Protein composition of Nigerian puff adder (Bitis arietans) venom

Venom was collected from adult male wild-caught puff adders in northern (Kaduna) and southern (Ibadan) Nigeria and pooled. The samples from both regions are combined here to describe the species' venom as a whole. The puff adder is a medically important African viper whose bites cause local tissue damage and disturbed blood clotting. Proteins were identified by matching against viperid venom sequences, so many carry the names of related proteins from other snakes.

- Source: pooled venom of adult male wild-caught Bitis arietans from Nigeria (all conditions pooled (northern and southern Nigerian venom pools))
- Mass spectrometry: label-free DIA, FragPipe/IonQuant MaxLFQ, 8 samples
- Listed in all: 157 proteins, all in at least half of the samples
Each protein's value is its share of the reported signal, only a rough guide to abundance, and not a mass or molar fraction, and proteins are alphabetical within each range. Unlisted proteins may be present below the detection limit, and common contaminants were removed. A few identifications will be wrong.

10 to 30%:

| Gene or accession | Protein name |
| --- | --- |
| A0A5A4WNG2 | Bitiscetin-3 subunit alpha |

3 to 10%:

| Id | Protein | Organism |
| --- | --- | --- |
| A0A140DC06 | C-type lectin 2 | Bitis arietans |
| A0A1B3AXR8 | C-type lectin-like protein | Bitis arietans |
| A0A1B3AXS3 | C-type lectin-like protein | Bitis arietans |
| B4XT01 | Snaclec B2 | Macrovipera lebetinus |
| C0K3N1 | Snake venom vascular endothelial growth factor toxin barietin | Bitis arietans |
| D5KRX9 | Serine protease | Echis ocellatus |
| P17497 | Disintegrin bitistatin | Bitis arietans |
| Q7LZK5 | Snaclec bitiscetin subunit alpha | Bitis arietans |

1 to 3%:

| Id | Protein | Matched species |
| --- | --- | --- |
| A0A0A1WDN5 | L-amino-acid oxidase | Echis coloratus |
| A0A6B7FPJ0 | Serine proteinase SP-8 | Vipera ammodytes |
| B6EWW8 | Snake venom 5'-nucleotidase | Gloydius brevicauda |
| D3UW23 | Glutamyl aminopeptidase | Bitis arietans |
| D8MIA0 | Snake venom serine protease homolog rhinocerase 2 | Bitis arietans |
| E9JG58 | Metalloproteinase | Echis coloratus |
| F8S0Z7 | Snake venom 5'-nucleotidase | Crotalus adamanteus |
| JKG30_000054 | Snake venom serine protease | Bothrops jararaca |
| P00626 | Basic phospholipase A2 ammodytoxin A | Vipera ammodytes |
| P81038 | Thrombin-like enzyme cerastotin | Cerastes cerastes |
| Q4F867 | L-amino-acid oxidase | Daboia siamensis |
| Q4QT06 | Metalloproteinase MP-2 | Bitis arietans |
| Q6IWF1 | Snake venom serine protease BthaTL | Bothrops alternatus |
| Q6T7B6 | Snaclec 2 | Bitis arietans |
| Q71QJ4 | Snake venom serine protease homolog KN4 | Trimeresurus stejnegeri |
| Q7LZK8 | Snaclec bitiscetin subunit beta | Bitis arietans |
| Q9PT51 | Beta-fibrinogenase brevinase | Gloydius blomhoffii |

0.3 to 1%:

| Id | Protein | Matched species |
| --- | --- | --- |
| A0A194APN8 | Metalloproteinase type III 2 | Sistrurus tergeminus |
| A0A2H4Z2X4 | DSAIP | Daboia siamensis |
| A0A5A4WN20 | Bitiscetin-3 subunit beta | Bitis arietans |
| A0A6B7FRF2 | Amine oxidase | Vipera ammodytes |
| B5U6Y3 | Serine protease sp-Eoc49 | Echis ocellatus |
| D6MKR0 | Acidic phospholipase A2 CH-E6' | Crotalus horridus |
| I7JA31 | C-type lectin like protein 4 | Bitis arietans |
| KNa | Serine protease | Azemiops feae |
| M5BGY5 | Disintegrin DS-AC | Atheris chlorechis |
| NXF25_004421 | Alpha-2-macroglobulin | Crotalus adamanteus |
| NXF25_011116 | Hemopexin | Crotalus adamanteus |
| P0C2D5 | L-amino-acid oxidase | Protobothrops flavoviridis |
| P25428 | Venom nerve growth factor | Macrovipera lebetinus |
| P86368 | Basic phospholipase A2 3 | Daboia russelii |
| Q4VM08 | Zinc metalloproteinase-disintegrin-like VLAIP-A | Macrovipera lebetinus |
| Q6A391 | Ammodytin L(2) variant | Vipera berus |
| Q6T7B5 | Snaclec 3 | Bitis arietans |
| Q6X5T3 | Snaclec 5 | Bitis arietans |
| R4NNL0 | Zinc metalloproteinase-disintegrin-like protein H3 | Vipera ammodytes |
| Svmp3-Eoc1 | Zinc metalloproteinase-disintegrin-like Eoc1 | Echis ocellatus |
| T2HQ75 | Phospholipase B-like | Ovophis okinavensis |
| W8EFS0 | Snake venom 5'-nucleotidase | Macrovipera lebetinus |

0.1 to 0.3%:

| Gene or accession | Name | Organism |
| --- | --- | --- |
| A0A024BTN9 | L-amino acid oxidase Bs29 | Bothriechis schlegelii |
| A0A0B4U9L8 | Zinc metalloproteinase-disintegrin-like protein F1 | Vipera ammodytes |
| A0A0K8RZ04 | Metalloproteinase (Type III) 2b | Crotalus horridus |
| A0A140DC05 | C-type lectin 1b | Bitis arietans |
| A0A1I9KNR6 | Metalloproteinase of class P-III MPIII-1 | Vipera ammodytes |
| A0A1L8D5X7 | Snake venom metalloproteinase | Bothrops atrox |
| A0A1W7RJI8 | Aminopeptidase | Agkistrodon contortrix |
| A0A6B7FMQ9 | Phospholipase B-like | Vipera ammodytes |
| A0A6G5ZW32 | Serine protease 3 | Vipera anatolica |
| D8MIA2 | Snake venom serine protease rhinocerase 4 | Bitis arietans |
| E9JG00 | Serine protease | Echis coloratus |
| E9JG27 | Metalloproteinase | Echis carinatus |
| NXF25_011096 | Hemoglobin subunit beta-1 | Crotalus adamanteus |
| NXF25_011785 | Transferrin | Crotalus adamanteus |
| NXF25_014078 | Fibrinogen alpha chain | Crotalus adamanteus |
| NXF25_014991 | Phospholipase A2 inhibitor 1 | Crotalus adamanteus |
| NXF25_016307 | Alpha globin | Crotalus adamanteus |
| P0C2D6 | L-amino-acid oxidase | Protobothrops mucrosquamatus |
| P0DQQ4 | Venom phosphodiesterase CdcPDE | Crotalus durissus |
| Q71QH5 | Snake venom serine protease KN8 | Trimeresurus stejnegeri |
| Q8AY79 | Beta-fibrinogenase stejnefibrase-2 | Trimeresurus stejnegeri |
| T1E6L9 | Aminopeptidase | Crotalus horridus |
| W8E7D1 | Venom phosphodiesterase | Macrovipera lebetinus |

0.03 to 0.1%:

| Id | Protein | Organism |
| --- | --- | --- |
| A0A0A1WCI5 | Carboxylic ester hydrolase | Echis coloratus |
| A0A0K8RV11 | Kunitz-type protease inhibitor | Crotalus horridus |
| A0A0K8RWC1 | CREG1-like protein | Crotalus horridus |
| A0A194ARG1 | Venom factor | Agkistrodon piscivorus |
| A0A2H4N3C7 | Aminopeptidase | Bothrops moojeni |
| A0A6G5ZW30 | Venom factor 1 | Vipera anatolica |
| A3QVN9 | Hyaluronidase-1 | Bitis arietans |
| A5HUI5 | Aminopeptidase A | Gloydius brevicauda |
| E9JG37 | Metalloproteinase | Echis carinatus |
| G8XQX1 | L-amino-acid oxidase | Daboia russelii |
| I7ICN3 | Snaclec rhinocetin subunit beta | Bitis arietans |
| J3RZT5 | Keratin, type I cytoskeletal 19 | Crotalus adamanteus |
| J3S832 | Snake venom serine proteinase 11 | Crotalus adamanteus |
| JKG30_000034 | Snake venom metalloproteinase | Bothrops jararaca |
| NXF25_000260 | Ubiquitin-ribosomal protein eL40 fusion protein | Crotalus adamanteus |
| NXF25_001280 | Mucin-2-like | Crotalus adamanteus |
| NXF25_004188 | Alpha-2-macroglobulin-like | Crotalus adamanteus |
| NXF25_005478 | thioredoxin-dependent peroxiredoxin | Crotalus adamanteus |
| NXF25_011328 | Prosaposin | Crotalus adamanteus |
| NXF25_011910 | Hephaestin | Crotalus adamanteus |
| NXF25_014077 | Fibrinogen gamma chain | Crotalus adamanteus |
| NXF25_014079 | Fibrinogen beta chain | Crotalus adamanteus |
| NXF25_021448 | Ig-like domain-containing protein | Crotalus adamanteus |
| NXF25_021566 | Ig-like domain-containing protein | Crotalus adamanteus |
| P29695 | Antihemorrhagic factor HSF | Protobothrops flavoviridis |
| P30894 | Venom nerve growth factor | Daboia russelii |
| P82981 | Thrombin-like enzyme contortrixobin | Agkistrodon contortrix |
| Q4JCR9 | Disintegrin isoform Dc-1 | Bitis arietans |
| Q6T269 | Kunitz-type serine protease inhibitor bitisilin-3 | Bitis arietans |
| Q6T7B7 | C-type lectin 1 | Bitis arietans |
| Q71QI2 | Snake venom serine protease CL2 | Trimeresurus stejnegeri |
| Q90W54 | L-amino-acid oxidase | Gloydius blomhoffii |
| Svmp3-Eoc186 | Group III snake venom metalloproteinase | Echis ocellatus |
| T2HPK7 | VWFD domain-containing protein | Protobothrops flavoviridis |

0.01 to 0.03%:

| Gene or accession | Description | Organism |
| --- | --- | --- |
| A0A081DUA7 | Complement C3a | Echis coloratus |
| A0A0A1WCY1 | Serine protease C | Echis coloratus |
| A0A0A1WD22 | Cathepsin D | Echis coloratus |
| A0A0K8RY78 | Annexin | Crotalus horridus |
| A0A0K8S2S5 | Annexin | Crotalus horridus |
| A0A1L8D667 | Snake venom 5'-nucleotidase | Bothrops atrox |
| A0A1W7RC52 | Tubulin alpha chain | Agkistrodon contortrix |
| A0A1W7RE50 | Uncharacterized protein | Agkistrodon contortrix |
| A0A1W7REP5 | Peptidyl-prolyl cis-trans isomerase | Agkistrodon contortrix |
| A0A1W7REW7 | thioredoxin-dependent peroxiredoxin | Agkistrodon contortrix |
| A0A1W7RIP1 | Cathepsin D | Agkistrodon contortrix |
| A0A1W7RJN4 | Actin, cytoplasmic 2 | Agkistrodon contortrix |
| A0A2I7YS41 | Serine endopeptidase | Crotalus atrox |
| A0A481S7U7 | Phospholipase A2 inhibitor | Crotalus durissus |
| E9JGD0 | Metalloproteinase | Echis pyramidum |
| NXF25_001628 | Hedgehog protein | Crotalus adamanteus |
| NXF25_002111 | Fibronectin | Crotalus adamanteus |
| NXF25_002381 | Apolipoprotein | Crotalus adamanteus |
| NXF25_002892 | Plasminogen | Crotalus adamanteus |
| NXF25_004189 | Alpha-2-macroglobulin-like | Crotalus adamanteus |
| NXF25_004495 | Complement C4-like | Crotalus adamanteus |
| NXF25_004534 | Complement factor B | Crotalus adamanteus |
| NXF25_004549 | von Willebrand factor A domain-containing protein 7-like | Crotalus adamanteus |
| NXF25_004711 | L-amino-acid oxidase | Crotalus adamanteus |
| NXF25_005044 | Inter-alpha-trypsin inhibitor heavy chain H3 | Crotalus adamanteus |
| NXF25_006202 | Histone H4 | Crotalus adamanteus |
| NXF25_007363 | C6: Complement component C6 | Crotalus adamanteus |
| NXF25_008013 | Carbonic anhydrase | Crotalus adamanteus |
| NXF25_008406 | Leukocyte elastase inhibitor | Crotalus adamanteus |
| NXF25_008683 | Antithrombin-III | Crotalus adamanteus |
| NXF25_008791 | Complement factor H-like | Crotalus adamanteus |
| NXF25_009895 | WAP four-disulfide core domain protein 8-like | Crotalus adamanteus |
| NXF25_011516 | Scavenger receptor cysteine-rich domain-containing protein DMBT1 | Crotalus adamanteus |
| NXF25_013580 | Vitamin D-binding protein | Crotalus adamanteus |
| NXF25_015136 | IgGFc-binding protein-like | Crotalus adamanteus |
| NXF25_015472 | Annexin | Crotalus adamanteus |
| NXF25_015966 | Xaa-Pro aminopeptidase 2 | Crotalus adamanteus |
| NXF25_017068 | Protein AMBP | Crotalus adamanteus |
| NXF25_021315 | Histone H2B | Crotalus adamanteus |
| O57690 | Phospholipase A2 inhibitor 1 | Protobothrops flavoviridis |
| Q4JCS0 | Disintegrin isoform D-3 | Bitis arietans |
| Q71QH6 | Snake venom serine protease KN13 | Trimeresurus stejnegeri |

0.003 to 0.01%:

| Gene or accession | Description | Matched species |
| --- | --- | --- |
| A0A0A1WCM8 | C-type lectin A | Echis coloratus |
| A0A0K8S1R6 | Cathepsin D | Crotalus horridus |
| A0A0K8S435 | Alpha-enolase | Crotalus horridus |
| A0A1W7REW9 | thioredoxin-dependent peroxiredoxin | Agkistrodon contortrix |
| A0A1W7RG07 | Malate dehydrogenase | Agkistrodon contortrix |
| NXF25_002766 | Vascular non-inflammatory molecule 3 | Crotalus adamanteus |
| NXF25_006979 | Retinal dehydrogenase 1 | Crotalus adamanteus |
| NXF25_008407 | Leukocyte elastase inhibitor | Crotalus adamanteus |
| NXF25_017101 | Dipeptidyl peptidase 2 | Crotalus adamanteus |
| NXF25_021450 | Ig-like domain-containing protein | Crotalus adamanteus |

C-type lectin-like proteins (snaclecs) lead the list, including bitiscetin subunits, which bind von Willebrand factor and interfere with platelet function. Serine proteases, the disintegrin bitistatin and a vascular endothelial growth factor-like toxin follow, alongside L-amino-acid oxidases, metalloproteinases and 5'-nucleotidases typical of viper venom. Plasma proteins such as hemopexin and alpha-2-macroglobulin appear at low levels and may come from the snake's blood or tissue. The replicate measurements are repeats of venom pooled from a small number of snakes per region, so they do not capture variation between individuals.